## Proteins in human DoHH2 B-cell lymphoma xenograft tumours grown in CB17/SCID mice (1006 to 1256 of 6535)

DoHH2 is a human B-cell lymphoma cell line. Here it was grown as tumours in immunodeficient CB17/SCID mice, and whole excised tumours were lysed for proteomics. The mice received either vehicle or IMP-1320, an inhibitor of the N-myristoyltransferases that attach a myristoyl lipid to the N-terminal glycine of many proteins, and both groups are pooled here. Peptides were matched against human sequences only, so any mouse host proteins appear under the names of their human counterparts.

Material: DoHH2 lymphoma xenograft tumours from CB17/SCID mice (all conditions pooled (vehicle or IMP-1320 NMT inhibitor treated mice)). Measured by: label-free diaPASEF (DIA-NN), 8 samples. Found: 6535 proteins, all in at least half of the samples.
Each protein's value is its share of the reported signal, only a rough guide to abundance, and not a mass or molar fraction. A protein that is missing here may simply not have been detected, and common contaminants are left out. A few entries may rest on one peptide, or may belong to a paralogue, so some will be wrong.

1006. PSAP – Prosaposin — 0.015%
1007. SCRIB – Protein scribble homolog — 0.015%
1008. CSDE1 – Cold shock domain-containing protein E1 — 0.015%
1009. CAVIN1 – Caveolae-associated protein 1 — 0.015%
1010. DNPEP – Aspartyl aminopeptidase — 0.015%
1011. BCL7A/BCL7C/BCL7B – B-cell CLL/lymphoma 7 protein family member A — 0.015%
1012. PSMB9 – Proteasome subunit beta type-9 — 0.015%
1013. XPNPEP1 – Xaa-Pro aminopeptidase 1 — 0.015%
1014. TPD52L2 – Tumor protein D54 — 0.015%
1015. DBN1 – Drebrin — 0.015%
1016. ATP5ME – ATP synthase F(0) complex subunit e, mitochondrial — 0.015%
1017. FGG – Fibrinogen gamma chain — 0.015%
1018. PPM1A – Protein phosphatase 1A — 0.015%
1019. TERF2IP – Telomeric repeat-binding factor 2-interacting protein 1 — 0.015%
1020. EIF3H – Eukaryotic translation initiation factor 3 subunit H — 0.015%
1021. GRPEL1 – GrpE protein homolog 1, mitochondrial — 0.015%
1022. U2AF2 – Splicing factor U2AF 65 kDa subunit — 0.015%
1023. NAA10 – N-alpha-acetyltransferase 10 — 0.015%
1024. PITPNB – Phosphatidylinositol transfer protein beta isoform — 0.015%
1025. ILKAP – Integrin-linked kinase-associated serine/threonine phosphatase 2C — 0.015%
1026. SMC2 – Structural maintenance of chromosomes protein 2 — 0.015%
1027. DYNC1LI2 – Cytoplasmic dynein 1 light intermediate chain 2 — 0.015%
1028. TRA2B – Transformer-2 protein homolog beta — 0.015%
1029. MSH2 – DNA mismatch repair protein Msh2 — 0.015%
1030. PDCD4 – Programmed cell death protein 4 — 0.015%
1031. APEH – Acylamino-acid-releasing enzyme — 0.015%
1032. ARL3 – ADP-ribosylation factor-like protein 3 — 0.015%
1033. PM20D2 – Xaa-Arg dipeptidase — 0.015%
1034. ADI1 – Acireductone dioxygenase — 0.015%
1035. EIF4G1 – Eukaryotic translation initiation factor 4 gamma 1 — 0.015%
1036. NAGK – N-acetyl-D-glucosamine kinase — 0.015%
1037. SERPINC1 – Antithrombin-III — 0.015%
1038. SMARCC2/SMARCC1 – SWI/SNF complex subunit SMARCC2 — 0.015%
1039. SEC31A – Protein transport protein Sec31A — 0.015%
1040. ANXA2/ANXA2P2 – Annexin A2 — 0.015%
1041. PIN1 – Peptidyl-prolyl cis-trans isomerase NIMA-interacting 1 — 0.015%
1042. SASH3 – SAM and SH3 domain-containing protein 3 — 0.015%
1043. TFG – Protein TFG — 0.015%
1044. DPY30 – Protein dpy-30 homolog — 0.015%
1045. GFPT1 – Glutamine--fructose-6-phosphate aminotransferase [isomerizing] 1 — 0.015%
1046. EXOSC4 – Exosome complex component RRP41 — 0.015%
1047. PMM2 – Phosphomannomutase 2 — 0.015%
1048. CAT – Catalase — 0.014%
1049. CORO1C – Coronin-1C — 0.014%
1050. IDH3B – Isocitrate dehydrogenase [NAD] subunit beta, mitochondrial — 0.014%
1051. PMPCB – Mitochondrial-processing peptidase subunit beta — 0.014%
1052. PGGT1B – Geranylgeranyl transferase type-1 subunit beta — 0.014%
1053. PLEKHF1 – Pleckstrin homology domain-containing family F member 1 — 0.014%
1054. AAMP – Angio-associated migratory cell protein — 0.014%
1055. DNAJB1 – DnaJ homolog subfamily B member 1 — 0.014%
1056. DCPS – m7GpppX diphosphatase — 0.014%
1057. CHMP4A – Charged multivesicular body protein 4a — 0.014%
1058. SELENOH – Selenoprotein H — 0.014%
1059. SMNDC1 – Survival of motor neuron-related-splicing factor 30 — 0.014%
1060. UBAP2L – Ubiquitin-associated protein 2-like — 0.014%
1061. RPRD1B – Regulation of nuclear pre-mRNA domain-containing protein 1B — 0.014%
1062. CPSF7 – Cleavage and polyadenylation specificity factor subunit 7 — 0.014%
1063. PPIL3 – Peptidyl-prolyl cis-trans isomerase-like 3 — 0.014%
1064. TNNI2 – Troponin I, fast skeletal muscle — 0.014%
1065. RO60 – RNA-binding protein RO60 — 0.014%
1066. WDHD1 – WD repeat and HMG-box DNA-binding protein 1 — 0.014%
1067. LDHAL6B – L-lactate dehydrogenase A-like 6B — 0.014%, detected in 6 of 8
1068. RBM12 – RNA-binding protein 12 — 0.014%
1069. ATOX1 – Copper transport protein ATOX1 — 0.014%
1070. SARS2 – Serine--tRNA ligase, mitochondrial — 0.014%
1071. GMPPB – Mannose-1-phosphate guanylyltransferase catalytic subunit beta — 0.014%
1072. ASF1B – Histone chaperone ASF1B — 0.014%
1073. CDK6 – Cyclin-dependent kinase 6 — 0.014%
1074. THOP1 – Thimet oligopeptidase — 0.014%
1075. ADPRS – ADP-ribosylhydrolase ARH3 — 0.014%
1076. IPO5 – Importin-5 — 0.014%
1077. CAPG – Macrophage-capping protein — 0.014%
1078. UBR7 – Putative E3 ubiquitin-protein ligase UBR7 — 0.014%
1079. UBQLN1/UBQLN2 – Ubiquilin-1 — 0.014%
1080. ISOC1 – Isochorismatase domain-containing protein 1 — 0.014%
1081. TLN1/TLN2 – Talin-1 — 0.014%
1082. AGL – Glycogen debranching enzyme — 0.014%
1083. ADD1 – Alpha-adducin — 0.014%
1084. IARS2 – Isoleucine--tRNA ligase, mitochondrial — 0.014%
1085. SF3A2 – Splicing factor 3A subunit 2 — 0.014%
1086. AP1M1/AP1M2 – AP-1 complex subunit mu-1 — 0.014%
1087. NUP43 – Nucleoporin Nup43 — 0.014%
1088. EIF4G2 – Eukaryotic translation initiation factor 4 gamma 2 — 0.014%
1089. MRPS22 – Small ribosomal subunit protein mS22 — 0.014%
1090. WAS – Actin nucleation-promoting factor WAS — 0.014%
1091. UBE2K – Ubiquitin-conjugating enzyme E2 K — 0.014%
1092. TIMM13 – Mitochondrial import inner membrane translocase subunit Tim13 — 0.014%
1093. HNRNPUL1 – Heterogeneous nuclear ribonucleoprotein U-like protein 1 — 0.014%
1094. LAMTOR5 – Ragulator complex protein LAMTOR5 — 0.014%
1095. TXNDC9 – Thioredoxin domain-containing protein 9 — 0.014%
1096. UHRF1 – E3 ubiquitin-protein ligase UHRF1 — 0.014%
1097. RABEP1 – Rab GTPase-binding effector protein 1 — 0.013%
1098. LYAR – Cell growth-regulating nucleolar protein — 0.013%
1099. PDXP – Chronophin — 0.013%
1100. ALYREF – THO complex subunit 4 — 0.013%
1101. KNG1 – Kininogen-1 — 0.013%
1102. RNF40 – E3 ubiquitin-protein ligase BRE1B — 0.013%
1103. EPB41L2 – Band 4.1-like protein 2 — 0.013%
1104. ERAP1 – Endoplasmic reticulum aminopeptidase 1 — 0.013%
1105. ATP6V1E1 – V-type proton ATPase subunit E 1 — 0.013%
1106. POLD1 – DNA polymerase delta catalytic subunit — 0.013%
1107. NUP50 – Nuclear pore complex protein Nup50 — 0.013%
1108. ACADVL – Very long-chain specific acyl-CoA dehydrogenase, mitochondrial — 0.013%
1109. COX5A – Cytochrome c oxidase subunit 5A, mitochondrial — 0.013%
1110. PPIL1 – Peptidyl-prolyl cis-trans isomerase-like 1 — 0.013%
1111. SNX2 – Sorting nexin-2 — 0.013%
1112. CPSF6 – Cleavage and polyadenylation specificity factor subunit 6 — 0.013%
1113. LIG1 – DNA ligase 1 — 0.013%
1114. SEC23IP – SEC23-interacting protein — 0.013%
1115. PACSIN2 – Protein kinase C and casein kinase substrate in neurons protein 2 — 0.013%
1116. MAPK1IP1L – MAPK-interacting and spindle-stabilizing protein-like — 0.013%
1117. MT-ATP6 – ATP synthase F(0) complex subunit a — 0.013%
1118. IGHG4 – Immunoglobulin heavy constant gamma 4 — 0.013%
1119. PSMG1 – Proteasome assembly chaperone 1 — 0.013%
1120. NAXE – NAD(P)H-hydrate epimerase — 0.013%
1121. CKS1B – Cyclin-dependent kinases regulatory subunit 1 — 0.013%
1122. COPS4 – COP9 signalosome complex subunit 4 — 0.013%
1123. BROX – BRO1 domain-containing protein BROX — 0.013%
1124. SMAP – Small acidic protein — 0.013%
1125. PRKAR2B – cAMP-dependent protein kinase type II-beta regulatory subunit — 0.013%
1126. SMS – Spermine synthase — 0.013%
1127. LSM12 – Protein LSM12 — 0.013%
1128. SCPEP1 – Retinoid-inducible serine carboxypeptidase — 0.013%
1129. PDCD6IP – Programmed cell death 6-interacting protein — 0.013%
1130. SMU1 – WD40 repeat-containing protein SMU1 — 0.013%
1131. EIF4E – Eukaryotic translation initiation factor 4E — 0.013%
1132. VASP – Vasodilator-stimulated phosphoprotein — 0.013%
1133. GINS3 – DNA replication complex GINS protein PSF3 — 0.013%
1134. ARL1 – ADP-ribosylation factor-like protein 1 — 0.013%
1135. EIF3E – Eukaryotic translation initiation factor 3 subunit E — 0.013%
1136. MMUT – Methylmalonyl-CoA mutase, mitochondrial — 0.013%
1137. LYPLAL1 – Lysophospholipase-like protein 1 — 0.013%
1138. ASF1A – Histone chaperone ASF1A — 0.013%
1139. NIF3L1 – NIF3-like protein 1 — 0.013%
1140. DNAJA2 – DnaJ homolog subfamily A member 2 — 0.013%
1141. TRNT1 – CCA tRNA nucleotidyltransferase 1, mitochondrial — 0.013%
1142. HMCES – Abasic site processing protein HMCES — 0.013%
1143. RABIF – Guanine nucleotide exchange factor MSS4 — 0.013%
1144. PPP4C – Serine/threonine-protein phosphatase 4 catalytic subunit — 0.013%
1145. NEK9 – Serine/threonine-protein kinase Nek9 — 0.013%
1146. PPP1R8 – Nuclear inhibitor of protein phosphatase 1 — 0.013%
1147. RABGGTB – Geranylgeranyl transferase type-2 subunit beta — 0.013%
1148. NUMA1 – Nuclear mitotic apparatus protein 1 — 0.013%
1149. SMARCE1 – SWI/SNF-related matrix-associated actin-dependent regulator of chromatin subfamily E member 1 — 0.013%
1150. NT5C2 – Cytosolic purine 5'-nucleotidase — 0.013%
1151. CREB1 – Cyclic AMP-responsive element-binding protein 1 — 0.013%
1152. NDUFA4 – Cytochrome c oxidase subunit NDUFA4 — 0.013%
1153. POLD2 – DNA polymerase delta subunit 2 — 0.013%
1154. HDAC2 – Histone deacetylase 2 — 0.012%
1155. IL16 – Pro-interleukin-16 — 0.012%
1156. MAP1LC3B2/MAP1LC3B – Microtubule-associated protein 1 light chain 3 beta 2 — 0.012%
1157. REXO2 – Oligoribonuclease, mitochondrial — 0.012%
1158. ITPA – Inosine triphosphate pyrophosphatase — 0.012%
1159. LDB3 – LIM domain-binding protein 3 — 0.012%, detected in 7 of 8
1160. AP2M1 – AP-2 complex subunit mu — 0.012%
1161. CTSZ – Cathepsin Z — 0.012%
1162. CHURC1 – Protein Churchill — 0.012%
1163. ATP5MK – ATP synthase F(0) complex subunit k, mitochondrial — 0.012%
1164. EXOSC8 – Exosome complex component RRP43 — 0.012%
1165. PBK – Lymphokine-activated killer T-cell-originated protein kinase — 0.012%
1166. SEPTIN1 – Septin-1 — 0.012%
1167. AP2A2/AP2A1 – AP-2 complex subunit alpha-2 — 0.012%
1168. SCRN1 – Secernin-1 — 0.012%
1169. SUCLG1 – Succinate--CoA ligase [ADP/GDP-forming] subunit alpha, mitochondrial — 0.012%
1170. PBDC1 – Protein PBDC1 — 0.012%
1171. HMGN1 – Non-histone chromosomal protein HMG-14 — 0.012%
1172. PLPBP – Pyridoxal phosphate homeostasis protein — 0.012%
1173. PRKACA – cAMP-dependent protein kinase catalytic subunit alpha — 0.012%
1174. IRAG2 – Inositol 1,4,5-triphosphate receptor associated 2 — 0.012%
1175. GFUS – GDP-L-fucose synthase — 0.012%
1176. PPME1 – Protein phosphatase methylesterase 1 — 0.012%
1177. SLIRP – SRA stem-loop-interacting RNA-binding protein, mitochondrial — 0.012%
1178. SERPINF1 – Pigment epithelium-derived factor — 0.012%
1179. GTF2A1 – Transcription initiation factor IIA subunit 1 — 0.012%
1180. ADK – Adenosine kinase — 0.012%
1181. PHPT1 – 14 kDa phosphohistidine phosphatase — 0.012%
1182. SRSF6 – Serine/arginine-rich splicing factor 6 — 0.012%
1183. VPS25 – Vacuolar protein-sorting-associated protein 25 — 0.012%
1184. PPP1CB – Serine/threonine-protein phosphatase PP1-beta catalytic subunit — 0.012%
1185. GSN – Gelsolin — 0.012%
1186. LAMTOR4 – Ragulator complex protein LAMTOR4 — 0.012%
1187. MTHFD2 – Bifunctional methylenetetrahydrofolate dehydrogenase/cyclohydrolase, mitochondrial — 0.012%
1188. HDLBP – Vigilin — 0.012%
1189. KIF2C – Kinesin-like protein KIF2C — 0.012%
1190. SSU72 – RNA polymerase II subunit A C-terminal domain phosphatase SSU72 — 0.012%
1191. FKBP5 – Peptidyl-prolyl cis-trans isomerase FKBP5 — 0.012%
1192. XAB2 – Pre-mRNA-splicing factor SYF1 — 0.012%
1193. FXN – Frataxin, mitochondrial — 0.012%
1194. ACOT13 – Acyl-coenzyme A thioesterase 13 — 0.012%
1195. CCDC6 – Coiled-coil domain-containing protein 6 — 0.012%
1196. LAMP1 – Lysosome-associated membrane glycoprotein 1 — 0.012%
1197. UQCRC1 – Cytochrome b-c1 complex subunit 1, mitochondrial — 0.012%
1198. TACC3 – Transforming acidic coiled-coil-containing protein 3 — 0.012%
1199. MAP2K2/MAP2K1 – Dual specificity mitogen-activated protein kinase kinase 2 — 0.012%
1200. DR1 – Protein Dr1 — 0.012%
1201. LSP1 – Lymphocyte-specific protein 1 — 0.012%
1202. SPTBN1 – Spectrin beta chain, non-erythrocytic 1 — 0.012%
1203. EXOSC6 – Exosome complex component MTR3 — 0.012%
1204. PRPF8 – Pre-mRNA-processing-splicing factor 8 — 0.012%
1205. PRMT3 – Protein arginine N-methyltransferase 3 — 0.012%
1206. STRBP – Spermatid perinuclear RNA-binding protein — 0.012%
1207. SF3B6 – Splicing factor 3B subunit 6 — 0.012%
1208. HMGCS1 – Hydroxymethylglutaryl-CoA synthase, cytoplasmic — 0.012%
1209. NELFCD – Negative elongation factor C/D — 0.012%
1210. YTHDF2 – YTH domain-containing family protein 2 — 0.012%
1211. HLA-DRA – HLA class II histocompatibility antigen, DR alpha chain — 0.012%
1212. GSTM5 – Glutathione S-transferase Mu 5 — 0.012%
1213. UBLCP1 – Ubiquitin-like domain-containing CTD phosphatase 1 — 0.012%
1214. MAD2L1 – Mitotic spindle assembly checkpoint protein MAD2A — 0.012%
1215. CSTF2/CSTF2T – Cleavage stimulation factor subunit 2 — 0.012%
1216. DDX42 – ATP-dependent RNA helicase DDX42 — 0.012%
1217. SF3B5 – Splicing factor 3B subunit 5 — 0.012%
1218. IGBP1 – Immunoglobulin-binding protein 1 — 0.012%
1219. LPXN – Leupaxin — 0.012%
1220. LRPPRC – Leucine-rich PPR motif-containing protein, mitochondrial — 0.012%
1221. POSTN – Periostin — 0.012%
1222. H6PD – GDH/6PGL endoplasmic bifunctional protein — 0.012%
1223. SRSF9 – Serine/arginine-rich splicing factor 9 — 0.012%
1224. GMPR2 – GMP reductase 2 — 0.012%
1225. RRBP1 – Ribosome-binding protein 1 — 0.012%
1226. UHRF2 – E3 ubiquitin-protein ligase UHRF2 — 0.012%
1227. EPB41 – Protein 4.1 — 0.012%
1228. QTRT1 – Queuine tRNA-ribosyltransferase catalytic subunit 1 — 0.012%
1229. PUS7 – Pseudouridylate synthase 7 homolog — 0.012%
1230. RNMT – mRNA cap guanine-N(7) methyltransferase — 0.012%
1231. POLA1 – DNA polymerase alpha catalytic subunit — 0.012%
1232. SLC25A6/SLC25A4 – ADP/ATP translocase 3 — 0.012%
1233. MTHFD1L – Monofunctional C1-tetrahydrofolate synthase, mitochondrial — 0.011%
1234. TIGAR – Fructose-2,6-bisphosphatase TIGAR — 0.011%
1235. BCCIP – BRCA2 and CDKN1A-interacting protein — 0.011%
1236. POLR2A – DNA-directed RNA polymerase II subunit RPB1 — 0.011%
1237. PDE12 – 2',5'-phosphodiesterase 12 — 0.011%
1238. HSD17B4 – Peroxisomal multifunctional enzyme type 2 — 0.011%
1239. PTPN11 – Tyrosine-protein phosphatase non-receptor type 11 — 0.011%
1240. SERPINB6 – Serpin B6 — 0.011%
1241. GCDH – Glutaryl-CoA dehydrogenase, mitochondrial — 0.011%
1242. BUD31 – Protein BUD31 homolog — 0.011%
1243. PNPT1 – Polyribonucleotide nucleotidyltransferase 1, mitochondrial — 0.011%
1244. SMARCB1 – SWI/SNF-related matrix-associated actin-dependent regulator of chromatin subfamily B member 1 — 0.011%
1245. THG1L – Probable tRNA(His) guanylyltransferase — 0.011%
1246. KIFC1 – Kinesin-like protein KIFC1 — 0.011%
1247. TIMM9 – Mitochondrial import inner membrane translocase subunit Tim9 — 0.011%
1248. ARPP19 – cAMP-regulated phosphoprotein 19 — 0.011%
1249. ABHD10 – Palmitoyl-protein thioesterase ABHD10, mitochondrial — 0.011%
1250. ARL2 – ADP-ribosylation factor-like protein 2 — 0.011%
1251. MPST – 3-mercaptopyruvate sulfurtransferase — 0.011%
1252. RAB8A – Ras-related protein Rab-8A — 0.011%
1253. WASF2 – Actin-binding protein WASF2 — 0.011%
1254. NLN – Neurolysin, mitochondrial — 0.011%
1255. NCBP1 – Nuclear cap-binding protein subunit 1 — 0.011%
1256. PUF60 – Poly(U)-binding-splicing factor PUF60 — 0.011%